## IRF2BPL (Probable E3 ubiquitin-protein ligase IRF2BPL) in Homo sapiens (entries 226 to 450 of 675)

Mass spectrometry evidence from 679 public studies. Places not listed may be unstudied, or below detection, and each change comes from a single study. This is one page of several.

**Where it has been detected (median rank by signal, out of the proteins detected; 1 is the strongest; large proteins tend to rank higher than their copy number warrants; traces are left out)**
- SCC-25 cells  rank 2100 of 3300 (1 study)
- KURAMOCHI cells  rank 2600 of 5100 (1 study)
- SK-N-BE(2)-C cells  rank 2500 of 4700 (1 study)
- embryoid bodies  rank 3100 of 7200 (1 study)
- umbilical vein endothelial cells  rank 2800 of 5900 (2 studies, 1300 to 4400)
- ChiPS4 cells  rank 2300 of 3900 (1 study)
- H441 cells  rank 3300 of 7700 (2 studies, 1900 to 4600)
- A549 cells  rank 3200 of 7300 (17 studies, middle half 2700 to 3700)
- monocyte-derived macrophages  rank 3000 of 6300 (2 studies, 2700 to 3200)
- MCF10A cells  rank 3200 of 7400 (3 studies, 1400 to 3400)
- diffuse intrinsic pontine glioma cells  rank 2100 of 3300 (1 study)
- stem cell-derived cardiomyocyte aggregates  rank 2300 of 4000 (1 study)
- H1975 cells  rank 2000 of 3000 (1 study)
- EA.hy926 cells  rank 3300 of 7900 (2 studies, 2000 to 4700)
- NLF cells  rank 2200 of 3600 (1 study)
- H4 cells  rank 2700 of 5100 (1 study)
- HUVEC  rank 3500 of 8500 (3 studies, 2300 to 4700)
- IGROV1 cells  rank 2700 of 5200 (1 study)
- SKOV3-IP1 cells  rank 3000 of 6300 (1 study)
- aortic smooth muscle cells  rank 2700 of 5300 (1 study)
- cultured cancer cells  rank 3500 of 8300 (1 study)
- neuroepithelial stem cells  rank 2200 of 3200 (1 study)
- SCC13 cells  rank 2500 of 4400 (1 study)
- HEK293 cells  rank 3200 of 7200 (21 studies, middle half 2500 to 4400)
- OECM-1 cells  rank 3100 of 6700 (1 study)
- 451Lu cells  rank 2400 of 4000 (1 study)
- A549-hACE2 cells (Homo sapiens with Severe acute respiratory syndrome coronavirus 2)  rank 3100 of 6700 (1 study)
- DLD-1 cells  rank 3600 of 8900 (3 studies, 3000 to 4000)
- skin  rank 2600 of 4800 (3 studies, 2100 to 3000)
- peripheral blood mononuclear cells  rank 2900 of 5500 (2 studies, 1900 to 3800)
- Caco-2 cells  rank 3200 of 7100 (2 studies, 3000 to 3400)
- neuroblastoma cells  rank 2400 of 3800 (1 study)
- HFFF-TERT fibroblasts (Homo sapiens with Human betaherpesvirus 5)  rank 3200 of 7000 (2 studies, 2600 to 3800)
- EBC-1 cells  rank 2700 of 5000 (2 studies, 1400 to 4100)
- iPSC-derived microglia  rank 3200 of 6700 (2 studies, 2200 to 4100)
- Caco-2 cells (Homo sapiens with Severe acute respiratory syndrome coronavirus 2)  rank 3000 of 6100 (2 studies, 2700 to 3400)
- lung  rank 3600 of 8800 (3 studies, 2600 to 4200)
- HAP1 cells  rank 3300 of 7100 (9 studies, middle half 3200 to 3700)
- iPSC-derived astrocytes  rank 3200 of 6800 (4 studies, 1500 to 4600)
- K562 cells  rank 3300 of 7000 (15 studies, middle half 2800 to 3900)
- LM3 cells  rank 2900 of 5300 (1 study)
- astrocytes  rank 2700 of 4800 (2 studies, 2500 to 2900)
- PeTa cells  rank 2400 of 3700 (1 study)
- HMC3 cells  rank 3600 of 8100 (2 studies, 2600 to 4500)
- Hs 578T cells  rank 3000 of 5600 (2 studies, 2900 to 3100)
- naive T cells  rank 2900 of 5400 (1 study)
- MEG-01 cells  rank 3400 of 7400 (1 study)
- VCaP cells  rank 3200 of 6300 (2 studies, 3000 to 3300)
- OV81.2 cells  rank 3400 of 7200 (1 study)
- N/TERT-1 keratinocytes  rank 3300 of 6900 (1 study)
- CaOV3 cells  rank 2900 of 5000 (1 study)
- SK-N-BE(2) cells (Homo sapiens with Human alphaherpesvirus 3)  rank 3000 of 5600 (1 study)
- SNU-C5 cells (Homo sapiens with Escherichia coli)  rank 3800 of 9100 (1 study)
- iPSC-derived neurons  rank 3300 of 6900 (5 studies, 1600 to 4000)
- A549-hACE2 cells  rank 3300 of 6700 (1 study)
- KG-1a cells  rank 3100 of 6000 (1 study)
- pancreas  rank 3200 of 6300 (2 studies, 2600 to 3800)
- A549 cells (Homo sapiens with Human adenovirus C serotype 5)  rank 3000 of 5600 (1 study)
- iPSC-derived midbrain dopaminergic neurons  rank 3300 of 6800 (2 studies, 3300 to 3400)
- memory T cells  rank 3000 of 5500 (1 study)
- OCI-Ly1 cells  rank 3600 of 7900 (1 study)
- SNU-C5 cells  rank 3700 of 8000 (1 study)
- T cells  rank 2900 of 4900 (2 studies)
- SNU-387 cells  rank 3300 of 6300 (2 studies, 3100 to 3500)
- KGN cells  rank 2700 of 4100 (1 study)
- SK-MEL-239 cells  rank 2800 of 4700 (1 study)
- HEK293A cells  rank 2800 of 4400 (1 study)
- mesenchymal stem cells  rank 3500 of 6900 (2 studies, 1800 to 5100)
- QBI-293 cells  rank 3500 of 7000 (1 study)
- IMR-90 cells  rank 3600 of 7500 (1 study)
- kidney cortex  rank 3300 of 6200 (1 study)
- MOLT-4 cells  rank 3100 of 5600 (2 studies, 2800 to 3500)
- LGG275 astrocytoma cells  rank 3100 of 5300 (1 study)
- cholangiocytes  rank 3600 of 7500 (1 study)
- NCI-H929 cells  rank 3900 of 8500 (1 study)
- bone marrow stromal stem cells  rank 2600 of 3700 (1 study)
- cerebellum  rank 2600 of 3900 (1 study)
- Ishikawa cells  rank 3100 of 5400 (2 studies, 1700 to 4500)
- NALM-6 cells  rank 3800 of 8100 (1 study)
- SW480 cells  rank 3500 of 6900 (7 studies, 1600 to 4600)
- A549 cells (Homo sapiens with Influenza A virus)  rank 3900 of 8600 (3 studies, 3700 to 5400)
- 1BR3-hTERT cells  rank 3700 of 7400 (1 study)
- SaOS-2 cells  rank 3100 of 5400 (2 studies, 1700 to 4600)
- 293T cells (Homo sapiens with Severe acute respiratory syndrome coronavirus 2)  rank 3700 of 7600 (1 study)
- 293T cells  rank 3700 of 7600 (1 study)
- ovarian carcinoma  rank 2800 of 4400 (1 study)
- SK-N-BE(2) cells  rank 3500 of 6600 (2 studies, 3200 to 3800)
- HaCaT cells (Homo sapiens with Human alphaherpesvirus 1)  rank 3500 of 6600 (1 study)
- HEK293T cells  rank 3700 of 7200 (18 studies, middle half 2800 to 3900)
- MV4-11 cells  rank 4000 of 8400 (2 studies, 3800 to 4100)
- WaGa cells (Homo sapiens with Merkel cell polyomavirus)  rank 2800 of 4200 (1 study)
- pancreatic cancer cells  rank 3600 of 7000 (2 studies, 3300 to 4000)
- Calu-3 cells  rank 3700 of 7400 (2 studies, 3300 to 4100)
- Calu-3 cells (Homo sapiens with Severe acute respiratory syndrome coronavirus 2)  rank 3700 of 7400 (3 studies, 3500 to 4300)
- cancer cell lines  rank 3600 of 6900 (2 studies, 3500 to 3700)
- JHOC-5 cells  rank 3600 of 6900 (2 studies, 2800 to 4400)
- osteoblasts  rank 3700 of 7100 (1 study)
- lung tumor  rank 3500 of 6600 (3 studies, 2900 to 3700)
- CD4+CCR6+ T cells  rank 3100 of 5000 (1 study)
- Jurkat cells  rank 3700 of 7100 (10 studies, middle half 3100 to 4200)
- stem cell-derived cerebral organoids  rank 3300 of 5600 (1 study)
- gastric cancer cell lines  rank 3800 of 7500 (1 study)
- ES-2 cells  rank 3100 of 4800 (1 study)
- HFF-1 cells (Homo sapiens with Human betaherpesvirus 5)  rank 3200 of 5100 (1 study)
- HT-29 cells  rank 3900 of 7500 (3 studies, 2900 to 3900)
- hESC-derived organoids  rank 3800 of 7200 (1 study)
- SK-MEL-2 cells  rank 3600 of 6600 (1 study)
- 1321N1 cells  rank 4700 of 11000 (1 study)
- SEM cells  rank 4100 of 8100 (1 study)
- Huh7 cells  rank 4000 of 7600 (7 studies, 1600 to 5100)
- Huh7 cells (Homo sapiens with Severe acute respiratory syndrome coronavirus 2)  rank 4000 of 7600 (1 study)
- SW1990 cells  rank 3800 of 7000 (1 study)
- kidney tubular epithelial cells  rank 4400 of 9200 (1 study)
- SD-1 cells  rank 3500 of 5700 (1 study)
- Flp-In 293 cells  rank 4000 of 7700 (1 study)
- hippocampal graft (Homo sapiens with Mus musculus)  rank 4000 of 7600 (1 study)
- oral squamous cell carcinoma  rank 3100 of 4600 (1 study)
- kidney tubulointerstitium  rank 3800 of 6800 (1 study)
- PNT1A cells  rank 3400 of 5300 (1 study)
- JeKo-1 cells  rank 3500 of 5500 (1 study)
- colon  rank 3600 of 5800 (2 studies, 2500 to 4700)
- synovial membrane  rank 3900 of 7000 (1 study)
- N/TERT keratinocytes  rank 3200 of 4700 (1 study)
- testis  rank 3600 of 5700 (1 study)
- cultured adipocytes  rank 3700 of 6000 (1 study)
- SW620 cells  rank 4000 of 6800 (3 studies, 3500 to 4300)
- LS180 cells  rank 5000 of 11000 (1 study)
- bone marrow mesenchymal stromal cells  rank 3700 of 5800 (1 study)
- endothelial colony forming cells  rank 4400 of 8300 (1 study)
- left ventricle  rank 4000 of 6700 (2 studies, 3200 to 4800)
- microglia  rank 4200 of 7200 (1 study)
- HFFF2 cells (Homo sapiens with Human betaherpesvirus 5)  rank 4100 of 6800 (1 study)
- BLM cells  rank 4300 of 7700 (1 study)
- A549-ACE2 cells (Homo sapiens with Severe acute respiratory syndrome coronavirus 2)  rank 3900 of 6300 (1 study)
- KG-1 cells  rank 3900 of 6000 (1 study)
- mobilized peripheral blood CD34+ cells  rank 4500 of 8300 (1 study)
- midbrain organoids  rank 4000 of 6300 (1 study)
- blastocyst  rank 3800 of 5800 (1 study)
- liver  rank 4400 of 7500 (2 studies, 3600 to 5200)
- Ramos cells  rank 4200 of 6800 (1 study)
- PEO1 cells  rank 4100 of 6300 (1 study)
- liver sinusoidal endothelial cells  rank 4300 of 6800 (1 study)
- NB4 cells  rank 4100 of 6000 (1 study)
- CD34+ hematopoietic stem/progenitor cells  rank 4400 of 7000 (1 study)
- articular chondrocytes  rank 4500 of 7200 (1 study)
- EGI-1 cells  rank 4000 of 5800 (1 study)
- Huh7 cells (Homo sapiens with SARS coronavirus)  rank 4200 of 6500 (1 study)
- aortic endothelial cells  rank 4900 of 8600 (1 study)
- HMy2.C1R cells  rank 4700 of 7700 (1 study)
- hepatic stellate cells  rank 4300 of 6400 (1 study)
- MEL202 R625G-DEG cells  rank 4700 of 7900 (1 study)
- OVCAR-8 cells  rank 4300 of 6600 (1 study)
- UT-7 cells  rank 4100 of 5900 (1 study)
- T-REx-293 cells  rank 5100 of 8900 (1 study)
- HEK293 Flp-In cells  rank 5000 of 8400 (1 study)
- A549-ACE2 cells  rank 4300 of 6300 (1 study)
- leukemic stem/progenitor cells  rank 4800 of 7800 (1 study)
- skin organoid epidermis  rank 4600 of 7100 (1 study)
- K029A cells  rank 4400 of 6300 (1 study)
- LPS141 cells  rank 5000 of 8200 (1 study)
- prefrontal cortex  rank 5200 of 8500 (1 study)
- LS1034 cells  rank 5200 of 7900 (1 study)
- SK-MEL-147 cells  rank 5300 of 8000 (1 study)
- valve interstitial cells  rank 5200 of 7600 (1 study)
- brain endothelial cells  rank 5600 of 8500 (1 study)
- kidney endothelial cells  rank 5600 of 8500 (1 study)
- liver endothelial cells  rank 5600 of 8400 (1 study)
- lung endothelial cells  rank 5700 of 8500 (1 study)

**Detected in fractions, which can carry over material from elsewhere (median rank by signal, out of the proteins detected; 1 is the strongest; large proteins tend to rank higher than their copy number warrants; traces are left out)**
- fetal cortex cerebroids, soluble ECM fraction  rank 600 of 2800 (1 study)
- fibroblasts, nucleus (Homo sapiens with Murine respirovirus)  rank 1300 of 6600 (1 study)
- HEK293F cells, nucleus  rank 1300 of 5100 (1 study)
- fibroblasts, nucleus  rank 1400 of 6600 (1 study)
- engineered vascular tissue, soluble extract  rank 2000 of 8100 (1 study)

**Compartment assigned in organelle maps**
- nucleus  U2OS cells, NCI-H1568 cells, NCI-H1975 cells, NCI-H2009 cells, NCI-H727 cells, Flp-In 293 cells, SGBS preadipocytes, CFBE41o- cells

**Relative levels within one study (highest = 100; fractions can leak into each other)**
- ABC-1 cells 100, PC-3 cells 10, RERF-LC-KJ cells 7
- MCF7 cells 100, HCC1187 cells 95, HCC70 cells 84, HCC1569 cells 83, down to BT-549 cells 55
- induced pluripotent stem cells 100, RKO cells 74, HT-29 cells 40
- A375 cells 100, RPMI-7951 cells 69, SH-4 cells 36, SK-MEL-1 cells 33, down to SK-MEL-3 cells 21
- CCRF-HSB-2 cells 100, HPB-ALL cells 85, MOLT-13 cells 79, TANOUE cells 78, down to SUP-B15 cells 16
- TT cells 100, KYSE-270 cells 65, SU.86.86 cells 65, COR-L24 cells 40
- induced pluripotent stem cells 100, iPSC-derived endothelial cells 61, HUVEC 25
- SK-N-AS cells 100, CAL-33 cells 63, Jurkat cells 33, HEK293T cells 17
- U2OS cells 100, RPE1 cells 85, HCT116 cells 79, HEK293T cells 27
- HLE cells 100, SNU-387 cells 71, HLF cells 68, HepG2 cells 32, down to HuH-1 cells 3
- NCI-H2030 cells 100, A431 cells 39, NCI-H1975 cells 35, MCF7 cells 34, down to SK-MEL-147 cells 7
- PANC-1 cells 100, MIA PaCa-2 cells 75, HPAC cells 68, Panc 10.05 cells 68, down to AsPC-1 cells 9
- HLE cells 100, SNU-387 cells 70, HLF cells 68, PH5CM-LTb1 cells 43, down to HuH-1 cells 3
- NIH:OVCAR-3 cells 100, SK-OV-3 cells 71, OVSAHO cells 59, KURAMOCHI cells 46, down to ES-2 cells 34
- fractions of neural stem cells: cytosol 100, whole 83, nucleus 39
- K562 cells 100, MOLM-16 cells 90, NOMO-1 cells 41

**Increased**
- 22Rv1 prostate cancer cells vs benign RWPE-1 cells, both in MEM, in human 22Rv1 prostate cancer cells vs human RWPE-1 benign prostate epithelial cells: 1.6x (n=3)
- PTGES3 CRISPRi knockdown vs control sgRNA, in human 22Rv1 prostate cancer cells expressing CRISPRi: 1.9x (n=3)
- NS1 G184R vs NS1 G184 virus (dsRNA-binding mutant, F103/M106 background), in human A549 cells: 2.8x (n=6)
- IFN-beta deltaS13 10x vs mock, in human A549 lung epithelial cells carrying an ISG15-promoter Renilla reporter (AIR cells): 1.6x (n=3)
- SARS-CoV-2 infection vs mock, in primary human brain astrocytes cultured from healthy cortical tissue: 1.3x (n=3)
- HIV-1 and SARS-CoV-2 co-infection vs mock, in primary human brain astrocytes cultured from healthy cortical tissue: 1.3x (n=3)
- 24 h after induction vs uninduced, both DMSO vehicle, in chromatin fraction of human BLaER1 cells: 3.4x (n=3)
- day 43 vs day 0 of differentiation, in human cerebral organoids derived from stem cells: 1.4x (n=4)
- day 70 vs day 0 of differentiation, in human cerebral organoids derived from stem cells: 1.5x (n=4)
- day 120 vs day 0 of differentiation, in human cerebral organoids derived from stem cells: 1.4x (n=4)
- doxycycline-induced EWSR1-FLI1 knockdown vs untreated, in human CHLA-10 Ewing sarcoma cells with doxycycline-inducible EWSR1-FLI1 shRNA: 1.8x (n=3)
- cortical organoids (IDMA medium) vs undifferentiated iPSCs, in 10-week cortical organoids differentiated from human induced pluripotent stem cells vs human induced pluripotent stem cells (UCLiOO017-A-1 line): 1.6x (n=3)
- Torin plus CK2 inhibitor vs Torin alone, in cultured human cells (FamC set): 1.5x (n=4)
- doxycycline-induced EWSR1-FLI1 knockdown vs untreated, in human EW-22 Ewing sarcoma cells with doxycycline-inducible EWSR1-FLI1 shRNA: 1.6x (n=3)
- doxycycline-induced EWSR1-FLI1 knockdown vs untreated, in human EW-7 Ewing sarcoma cells with doxycycline-inducible EWSR1-FLI1 shRNA: 1.7x (n=3)
- invasive carcinoma vs FOXJ1-negative epithelium, in laser-microdissected epithelial cells from human fallopian tube lesions and high-grade serous carcinoma: 1.8x (n=6)
- heat shock vs control, in crude chromatin fraction of human HEK293 cells: 2x (n=3)
- E326K GCase overexpression vs empty vector, in human Flp-In T-REx HEK293 cells inducibly expressing V5-FLAG-tagged GCase or empty vector: 1.4x (n=2)
- SDHA knockout vs control, in human HEK293 cells: 1.9x (n=3)
- miR-940 overexpression vs control pre-miR transfection, in human HT-1080 fibrosarcoma cells: 3.2x (n=4)
- day 7 vs day 0 of differentiation, in human imBMEP-A immortalized bone marrow erythroid progenitor cells: 3.3x (n=8)
- serum starvation (0.01% FBS, 1 day) vs complete medium, in proliferative early-passage human IMR90 lung fibroblasts: 1.8x (n=3)
- hydrogen peroxide (2 h, lysed 24 h later) vs untreated, in proliferative early-passage human IMR90 lung fibroblasts: 1.5x (n=3)
- iPSC 201B7 vs parental dermal fibroblasts, in human induced pluripotent stem cells 201B7 vs human dermal fibroblasts HDF1388 in culture: 2.2x (n=3)
- JC polyomavirus infection (day 14) vs mock infection, in small extracellular vesicles from the supernatant of human iPSC-derived astrocytes: 6x (n=4)
- JC polyomavirus infection (day 28) vs mock infection, in small extracellular vesicles from the supernatant of human iPSC-derived astrocytes: quantified only in JCPyV D28 (n=4)
- chronic BRAF-inhibitor resistant vs parental, both DMSO-treated, in human K029A melanoma cells: 1.4x (n=3)
- differentiation day 1 (24 h) vs proliferating myoblasts (day -1), in immortalized human KM155C25 skeletal muscle satellite cells: 1.8x (n=3)
- differentiation day 2 (48 h) vs proliferating myoblasts (day -1), in immortalized human KM155C25 skeletal muscle satellite cells: 1.7x (n=3)
- differentiation day 3 (72 h) vs proliferating myoblasts (day -1), in immortalized human KM155C25 skeletal muscle satellite cells: 1.5x (n=3)
- differentiation day 4 (96 h) vs proliferating myoblasts (day -1), in immortalized human KM155C25 skeletal muscle satellite cells: 1.4x (n=3)
- hepatocellular carcinoma tumor vs adjacent non-tumor tissue, in liver tissue from patients with hepatocellular carcinoma: 2.1x (n=124)
- LNCaP prostate cancer cells vs benign RWPE-1 cells, both in MEM, in human LNCaP prostate cancer cells vs human RWPE-1 benign prostate epithelial cells: 2.6x (n=3)
- FGF2 (24 h) vs control, in human MCF-7 breast cancer cells: 1.6x (n=3)
- tamoxifen-resistant (TAMR) vs parental, both serum-starved and unstimulated, in human MCF7 breast cancer cells: 1.6x (n=3)